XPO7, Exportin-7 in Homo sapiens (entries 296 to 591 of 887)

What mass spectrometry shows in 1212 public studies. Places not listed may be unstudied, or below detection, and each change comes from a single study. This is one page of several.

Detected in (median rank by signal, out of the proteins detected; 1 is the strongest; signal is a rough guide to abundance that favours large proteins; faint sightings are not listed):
mature monocyte-derived dendritic cells (Homo sapiens with human herpesvirus 1) [#1200 of 3800 (1 study)]
glioma stem cells [#1600 of 7000 (3 studies, 780 to 2000)]
2-cell embryo [#1500 of 6100 (1 study)]
lung adenocarcinoma cells [#1600 of 7100 (2 studies, 1200 to 2100)]
MO3.13 cells [#870 of 2000 (3 studies, 650 to 1200)]
WaGa cells (Homo sapiens with Merkel cell polyomavirus) [#1300 of 4200 (1 study)]
HPB-ALL cells [#1100 of 3200 (1 study)]
intestinal epithelial cell monolayers [#1500 of 5500 (1 study)]
A375 cells [#1500 of 6000 (13 studies, middle half 1100 to 2000)]
induced neurons [#1500 of 5900 (5 studies, 970 to 2100)]
LNCaP cells [#1400 of 5000 (8 studies, middle half 1200 to 1500)]
intervertebral disc (Homo sapiens with Mycobacterium tuberculosis) [#730 of 1400 (1 study)]
JeKo-1 cells [#1500 of 5500 (1 study)]
Calu-3 cells [#1700 of 7400 (2 studies, 1500 to 1900)]
GAMG cells [#1600 of 7000 (2 studies, 1200 to 2100)]
HaCaT cells (Homo sapiens with Human alphaherpesvirus 1) [#1500 of 5800 (1 study)]
ovarian carcinoma [#1300 of 4400 (1 study)]
SW480 and SW620 cells [#1200 of 3700 (1 study)]
diffuse intrinsic pontine glioma cells [#1200 of 3800 (1 study)]
MAST109 cells [#1900 of 8700 (1 study)]
SET-2 cells [#1500 of 5900 (1 study)]
CCRF-CEM cells [#1200 of 3600 (1 study)]
EA.hy926 cells [#1800 of 7900 (2 studies, 1500 to 2000)]
THP-1 cells [#1300 of 4400 (19 studies, middle half 1100 to 1900)]
peripheral blood leukocytes [#1300 of 4100 (1 study)]
prefrontal cortex [#1800 of 8500 (1 study)]
pluripotent stem cells [#1500 of 5600 (1 study)]
CD34+ bone marrow cells [#1300 of 4100 (1 study)]
UMRC-2 cells [#990 of 2400 (1 study)]
VM-Cub-1 cells [#980 of 2400 (1 study)]
telencephalic organoids [#1500 of 5900 (1 study)]
cerebral cortex [#1500 of 5500 (4 studies, 1200 to 1900)]
H441 cells [#1800 of 7700 (2 studies)]
Tig120 fibroblasts [#1200 of 3500 (1 study)]
foreskin fibroblasts [#1400 of 5100 (2 studies, 1400 to 1500)]
cultured breast cell line [#1700 of 6900 (1 study)]
lens [#630 of 980 (1 study)]
SK-MEL-2 cells [#1600 of 6600 (1 study)]
AML blasts [#1500 of 5800 (2 studies, 1300 to 1700)]
IMR-90 cells [#1800 of 7500 (1 study)]
temporal artery [#1300 of 4200 (1 study)]
synovial fibroblasts [#1600 of 6000 (1 study)]
SK-N-BE(2)-C cells [#1400 of 4700 (1 study)]
SKOV3-IP1 cells [#1600 of 6300 (1 study)]
pancreatic islets [#1400 of 4700 (3 studies, 1200 to 1500)]
monocyte-derived mature dendritic cells (Homo sapiens with Human alphaherpesvirus 1) [#1300 of 3900 (1 study)]
monocytes (Homo sapiens with Zika virus) [#1100 of 2800 (1 study)]
brain [#1400 of 4500 (4 studies, 760 to 2100)]
HaCaT cells [#1600 of 5800 (5 studies, 910 to 2000)]
epidermis [#1000 of 2400 (2 studies, 990 to 1000)]
A-498 cells [#1500 of 5300 (2 studies, 1400 to 1700)]
cerebellum [#1300 of 3700 (5 studies, 1100 to 1900)]
monocyte-derived mature dendritic cells [#1300 of 3900 (1 study)]
mobilized peripheral blood CD34+ cells [#1900 of 8300 (1 study)]
LPS141 cells [#1700 of 6600 (1 study)]
urothelial tumoroids [#1300 of 3800 (1 study)]
JHOC-5 cells [#1700 of 6900 (2 studies, 900 to 2500)]
SUP-T1 cells [#1200 of 3100 (1 study)]
451Lu cells [#1300 of 4000 (1 study)]
SW1463 cells [#1900 of 8600 (1 study)]
RH36 cells [#1400 of 4300 (1 study)]
HEK293T cells [#1500 of 5400 (42 studies, middle half 1200 to 2100)]
SUM159PT cells [#1600 of 5600 (5 studies, 870 to 2200)]
kidney cortex [#1400 of 4600 (2 studies, 1100 to 1800)]
endothelial cells [#1400 of 4300 (1 study)]
ML-2 cells [#1600 of 5800 (1 study)]
U2OS cells [#1600 of 5400 (17 studies, middle half 1200 to 2200)]
NB4 cells [#1500 of 4900 (2 studies, 1400 to 1600)]
N/TERT keratinocytes [#1400 of 4700 (1 study)]
adrenal gland [#1700 of 6300 (3 studies, 1700 to 2300)]
MDA-MB-231 cells [#1500 of 4900 (29 studies, middle half 1100 to 2000)]
pluripotent stem cell-derived neurons [#1300 of 4100 (1 study)]
MOLT-16 cells [#1200 of 3400 (1 study)]
dentate gyrus [#1500 of 4900 (1 study)]
pericytes [#1700 of 6500 (1 study)]
DU145 cells [#1700 of 6200 (2 studies, 1500 to 1800)]
JSQ-3 cells [#1200 of 3300 (1 study)]
H4 neuroglioma cells [#1300 of 3500 (1 study)]
Capan-2 cells [#1300 of 3700 (2 studies, 990 to 1600)]
pancreatic cancer cells [#1700 of 6300 (3 studies, 780 to 2500)]
germinal vesicle oocytes [#1700 of 6000 (1 study)]
glioblastoma cells [#1800 of 6800 (4 studies, 600 to 2400)]
Ramos cells [#1400 of 4500 (5 studies, 1100 to 1700)]
olfactory bulb [#1200 of 3000 (2 studies, 1100 to 1200)]
differentiated neurons [#1200 of 3200 (1 study)]
small airway [#1100 of 2600 (1 study)]
CD8+ CAR-T cells [#1700 of 6400 (1 study)]
NCI-H2030 cells [#1600 of 5600 (2 studies)]
jejunal enteroids [#1800 of 6700 (1 study)]
H4 cells [#1500 of 5100 (1 study)]
skeletal muscle myotubes [#1300 of 3400 (2 studies, 980 to 1600)]
T cells [#1300 of 3700 (7 studies, 1100 to 2000)]
articular chondrocytes [#1800 of 7200 (1 study)]
Mast97 cells [#2000 of 8700 (1 study)]
MelJuSo cells [#1600 of 5000 (2 studies, 1300 to 1800)]
iPSC-derived myoblasts [#1700 of 5700 (1 study)]
fibroblasts (Homo sapiens with human cytomegalovirus) [#1800 of 6600 (1 study)]
iris [#1200 of 2800 (1 study)]
Patu-T cells [#1200 of 2800 (1 study)]
meibomian gland carcinoma cells [#1400 of 3800 (1 study)]
143B cells [#1500 of 4500 (1 study)]
hepatic stellate cells [#1800 of 6400 (1 study)]
MCF10A cells [#1500 of 4500 (10 studies, middle half 1200 to 1600)]
pancreas [#1500 of 4500 (5 studies, 490 to 1600)]
NCH82 cells [#1100 of 2600 (1 study)]
AsPC-1 cells [#1400 of 4000 (3 studies, 1300 to 1900)]
CD4+ T cells [#1900 of 7700 (3 studies, 1200 to 3500)]
ES-2 cells [#1500 of 4800 (1 study)]
MNT-1 cells [#1700 of 5800 (2 studies, 1000 to 2400)]
frontal cortex [#1400 of 3900 (4 studies, 790 to 1900)]
LUHMES cells [#1500 of 4700 (2 studies, 1200 to 1900)]
KG-1 cells [#1700 of 6000 (1 study)]
B-ALL cells [#960 of 1800 (1 study)]
A549-ACE2 cells [#1700 of 5700 (3 studies, 800 to 1800)]
HEK293T cells (Homo sapiens with Severe acute respiratory syndrome coronavirus 2) [#1600 of 5200 (1 study)]
iPSC-derived microglia [#1900 of 6700 (2 studies, 860 to 2800)]
fibroblasts (Homo sapiens with Murine respirovirus) [#1900 of 7300 (1 study)]
HT-29 cells [#2000 of 7500 (5 studies, 1300 to 2900)]
neuroepithelial stem cells [#1300 of 3200 (1 study)]
endothelial colony forming cells [#2100 of 8300 (1 study)]
HFFF2 cells [#1900 of 6700 (1 study)]
C-28/I2 cells [#1400 of 3800 (1 study)]
U251 cells [#1700 of 5400 (3 studies, 1600 to 2300)]
occipital artery [#1500 of 4200 (1 study)]
T47D cells [#1600 of 4800 (7 studies, 920 to 2000)]
pancreatic tumor [#1600 of 5100 (4 studies, 1400 to 1900)]
heart left ventricle [#1900 of 6800 (2 studies, 1700 to 2100)]
HLE-B3 cells [#1600 of 4600 (1 study)]
tear fluid [#1300 of 3000 (3 studies, 690 to 1700)]
OV81.2 cells [#2000 of 7200 (1 study)]
A549-ACE2 cells (Homo sapiens with Severe acute respiratory syndrome-related coronavirus) [#1700 of 5700 (1 study)]
chronic lymphocytic leukemia cells [#1400 of 3800 (3 studies, 810 to 1900)]
leukemic stem/progenitor cells [#2000 of 7800 (1 study)]
breast tumor [#1500 of 4400 (6 studies, 950 to 2800)]
neutrophils [#1300 of 3100 (4 studies, 1100 to 1800)]
blood neutrophils [#1500 of 4000 (7 studies, 450 to 2000)]
OPM-2 cells [#2100 of 8100 (1 study)]
HT-1080 cells [#1700 of 5000 (5 studies, 800 to 2100)]
exocrine pancreas [#1800 of 5800 (2 studies, 1500 to 2100)]
patient-derived tumoroids [#1900 of 6600 (1 study)]
CD4+ CAR-T cells [#1700 of 5100 (1 study)]
HepG2 cells [#1800 of 6000 (20 studies, middle half 1400 to 2400)]
intestine [#1200 of 2600 (1 study)]
double-positive cells [#1800 of 5800 (1 study)]
NCM460 cells [#870 of 1300 (1 study)]
BJ-5ta cells [#1900 of 6400 (1 study)]
iPSC-derived podocytes [#1400 of 3400 (1 study)]
Hs 578T cells [#1800 of 5600 (2 studies, 1600 to 2000)]
BEAS-2B cells [#1700 of 5200 (2 studies, 1700 to 1800)]
neurons [#1800 of 5800 (1 study)]
A549-ACE2 cells (Homo sapiens with Severe acute respiratory syndrome coronavirus 2) [#1800 of 5700 (3 studies, 750 to 1800)]
T-ALL cells [#2100 of 7500 (1 study)]
AML cells [#1800 of 5800 (4 studies, 410 to 2200)]
skull [#1600 of 4200 (2 studies, 1200 to 1900)]
MDA-MB-415 cells [#1500 of 4000 (1 study)]
HBEC3-KT cells [#1600 of 4600 (1 study)]
AGS cells [#1800 of 5300 (3 studies, 1500 to 1800)]
RPE1 cells [#1600 of 4600 (3 studies, 1500 to 1700)]
hepatocyte-like cells [#1400 of 3300 (1 study)]
SK-MEL-147 cells [#2200 of 8000 (1 study)]
DKFZ-BT66 cells [#1800 of 5700 (1 study)]
HCT116 cells [#1800 of 5600 (30 studies, middle half 1400 to 2500)]
bronchial epithelial cells [#1600 of 4600 (2 studies, 850 to 2400)]
acute myeloid leukemia cells [#1600 of 4300 (1 study)]
regulatory T cells [#1400 of 3100 (1 study)]
coronary artery smooth muscle cells [#1600 of 4000 (1 study)]
cancer-associated fibroblasts [#2000 of 6700 (2 studies, 1800 to 2200)]
3D bone model [#1400 of 3300 (1 study)]
brain microvascular endothelial cells [#1700 of 4900 (5 studies, 1600 to 2400)]
NCI-H838 cells [#1400 of 3100 (1 study)]
mature monocyte-derived dendritic cells (Homo sapiens with human herpesvirus 2) [#1500 of 3800 (1 study)]
IMR-32 cells [#1400 of 3200 (1 study)]
LS174T cells [#1700 of 4700 (2 studies, 1300 to 2100)]
dental pulp stem cells [#1600 of 4400 (1 study)]
2102Ep cells [#1400 of 3200 (1 study)]
drain fluid [#960 of 1500 (1 study)]
low-density neutrophils [#1400 of 3200 (1 study)]
mesenchymal stem cells [#2000 of 6300 (3 studies, 1500 to 2200)]
HUVEC [#2000 of 6500 (5 studies, 1400 to 2700)]
urothelial tumor cells [#1500 of 3700 (1 study)]
macrophages [#1500 of 3600 (2 studies, 1500 to 1600)]
H1299 cells [#2100 of 7300 (3 studies, 1600 to 3100)]
iPSC-derived cardiomyocytes [#1900 of 6000 (7 studies, 1200 to 2900)]
meninges [#1300 of 2800 (2 studies, 950 to 1700)]
trophoblast stem cells [#1800 of 5200 (2 studies, 1600 to 2000)]
RMG-1 cells [#1300 of 2500 (1 study)]
conventional CD4+ T cells [#1400 of 3000 (1 study)]
bone marrow plasma cells [#1800 of 4900 (2 studies, 1300 to 2300)]
NCI-H1975 cells [#1900 of 5500 (2 studies, 1400 to 2400)]
substantia nigra [#1800 of 5000 (2 studies, 1600 to 2000)]
meningioma [#1000 of 1600 (2 studies, 700 to 1300)]
SU.86.86 cells [#2300 of 7900 (1 study)]
cancer cell lines [#2100 of 6900 (2 studies, 1400 to 2800)]
monocyte-derived mature dendritic cells (Homo sapiens with Human alphaherpesvirus 2) [#1600 of 3900 (1 study)]
high-grade glioma [#1700 of 4600 (1 study)]
SiHa cells (Homo sapiens with Human papillomavirus type 16) [#1600 of 3900 (1 study)]
tonsil [#1800 of 5000 (1 study)]
liver [#1800 of 4800 (16 studies, middle half 1600 to 2700)]
NLF cells [#1500 of 3600 (1 study)]
PeTa cells [#1600 of 3700 (1 study)]
frontal lobe [#1400 of 3000 (1 study)]
lung alveoli [#1100 of 1700 (1 study)]
lung [#1900 of 5300 (6 studies, 740 to 2400)]
CD8+ T cells [#1300 of 2600 (3 studies, 1300 to 1400)]
glioblastoma stem cells [#1400 of 2900 (2 studies)]
MCF-7 cells [#1800 of 4700 (27 studies, middle half 1200 to 2000)]
skin fibroblasts [#1700 of 4100 (9 studies, middle half 1400 to 2800)]
colon [#1700 of 4400 (6 studies, 1300 to 2700)]
OVCAR-3 cells [#2400 of 8700 (2 studies, 1700 to 3200)]
cardiac organoids [#1900 of 5200 (2 studies, 1700 to 2100)]
H226 cells [#1500 of 3100 (1 study)]
craniopharyngioma [#1600 of 3600 (1 study)]
brainstem [#1700 of 4000 (1 study)]
colon goblet cells [#2200 of 6800 (1 study)]
BLM cells [#2300 of 7700 (1 study)]
PANC-1 cells [#2300 of 7200 (4 studies, 1200 to 2800)]
bone marrow stromal stem cells [#1600 of 3700 (1 study)]
SeAx cells [#1600 of 3500 (1 study)]
AC16 cells [#2100 of 6500 (2 studies, 2000 to 2300)]
BxPC-3 cells [#1500 of 3300 (3 studies, 750 to 1500)]
iPSC-derived cardiomyocyte differentiation culture [#1800 of 4400 (1 study)]
HFF-1 cells [#2000 of 5400 (3 studies, 1900 to 2200)]
HUVEC-CS cells [#2100 of 5900 (1 study)]
Caki-2 cells [#1500 of 3300 (1 study)]
Merkel cell carcinoma xenograft tumor (Homo sapiens with Mus musculus) [#2800 of 11000 (1 study)]
NUGC cells [#1300 of 2200 (1 study)]
MM.1S cells [#2000 of 5600 (8 studies, middle half 1100 to 2300)]
SCC61 cells [#1500 of 3300 (1 study)]
brain organoids (Homo sapiens with Oropouche virus) [#2000 of 5200 (1 study)]
AMO-1 cells [#2000 of 5300 (1 study)]
prostate cancer cells [#2500 of 8400 (2 studies, 1800 to 3100)]
PC-3 and PC-3M cells [#1400 of 2600 (1 study)]
DLD-1 cells [#1800 of 4200 (8 studies, middle half 1300 to 1900)]
skin [#1600 of 3600 (8 studies, middle half 1400 to 1900)]
SK-MEL-239 cells [#1900 of 4700 (1 study)]
teratoma [#1600 of 3400 (1 study)]
SQ20B cells [#1500 of 3200 (1 study)]
adrenal medulla [#1300 of 2400 (1 study)]
B cells [#1500 of 2900 (3 studies, 1300 to 1600)]
HFFF-TERT fibroblasts (Homo sapiens with human cytomegalovirus) [#2100 of 5800 (1 study)]
pericytes (Homo sapiens with Human immunodeficiency virus 1 with Severe acute respiratory syndrome coronavirus 2) [#2200 of 6500 (1 study)]
white matter [#1700 of 3600 (3 studies, 640 to 2200)]
esophagus [#2100 of 5900 (2 studies, 1900 to 2400)]
endometrium [#1700 of 4000 (1 study)]
CHP-212 cells [#1200 of 1900 (1 study)]
LNCaP-abl cells [#1200 of 1900 (1 study)]
CD8+ T cell clones [#1500 of 2800 (1 study)]
liver metastasis [#2300 of 7000 (1 study)]
HFF-1 cells (Homo sapiens with Human betaherpesvirus 5) [#2000 of 5100 (1 study)]
umbilical vein endothelial cells [#2100 of 5900 (3 studies, 1400 to 2400)]
olfactory mucosa [#1600 of 3300 (1 study)]
kidney [#1800 of 3900 (5 studies, 1600 to 2000)]
NCI-H23 cells [#2100 of 5400 (2 studies, 1400 to 2800)]
CD3+ T cells [#1600 of 3100 (1 study)]
pheochromocytoma cells [#1700 of 3600 (1 study)]
skeletal muscle [#1900 of 4700 (3 studies, 1100 to 2700)]
DKFZ-BT40 cells [#2100 of 5600 (1 study)]
HMy2.C1R cells [#2500 of 7700 (1 study)]
skin organoid epidermis [#2400 of 7100 (1 study)]
nasal epithelium ALI culture (Homo sapiens with Severe acute respiratory syndrome coronavirus 2) [#1900 of 4300 (1 study)]
iPSC-derived midbrain dopaminergic neurons [#2400 of 6800 (2 studies, 2300 to 2400)]
RPTEC/TERT1 cells [#1700 of 3300 (2 studies, 1600 to 1700)]
gingival fibroblasts (Homo sapiens with Human alphaherpesvirus 1) [#2100 of 5200 (1 study)]
temporal lobe [#1800 of 3800 (1 study)]
lung tumor [#2000 of 4700 (5 studies, 840 to 2700)]
BT12 cells [#1400 of 2400 (1 study)]
CHLA-266 cells [#1500 of 2700 (1 study)]
KURAMOCHI cells [#2100 of 5100 (1 study)]
nasal epithelium ALI culture [#1900 of 4300 (1 study)]
KM12 cells [#2200 of 5500 (2 studies, 1700 to 2600)]
thyroid gland [#1900 of 4100 (2 studies, 1600 to 2100)]
pericytes (Homo sapiens with Severe acute respiratory syndrome coronavirus 2) [#2300 of 6500 (1 study)]
skin-derived mast cells [#1900 of 4100 (1 study)]
limbal epithelial stem cells [#1900 of 4100 (1 study)]
HFFF-TERT fibroblasts [#2400 of 6900 (2 studies, 2400 to 2500)]
medulla oblongata [#1600 of 2900 (1 study)]
EBC-1 cells [#2500 of 7100 (1 study)]
microglia [#2500 of 7200 (1 study)]
blastocyst [#2200 of 5800 (1 study)]
HPAF-II cells [#2100 of 4900 (1 study)]
HFFF-TERT fibroblasts (Homo sapiens with Vaccinia virus) [#2500 of 6900 (2 studies, 2400 to 2500)]
NBL-S cells [#1900 of 3900 (1 study)]
Expi293F cells [#1700 of 3400 (1 study)]
dermal lymphatic endothelial cells [#2000 of 4600 (1 study)]
A431 cells [#2700 of 7900 (3 studies, 1700 to 3200)]
intermediate monocytes [#1900 of 4100 (1 study)]
MKN cells [#1400 of 2200 (1 study)]
oocytes [#1300 of 1900 (1 study)]
colorectal tumor [#1900 of 4000 (5 studies, 1500 to 3400)]
granulosa cells [#1900 of 4000 (4 studies, 1800 to 2400)]
urinary bladder [#2100 of 4600 (1 study)]
Caki-1 cells [#1800 of 3400 (1 study)]
RS4;11 cells [#2300 of 5800 (1 study)]
MUTZ-3 cells [#2000 of 4200 (1 study)]
bone marrow leukemic blasts [#1400 of 2200 (1 study)]
NCI-H1650 cells [#1800 of 3300 (1 study)]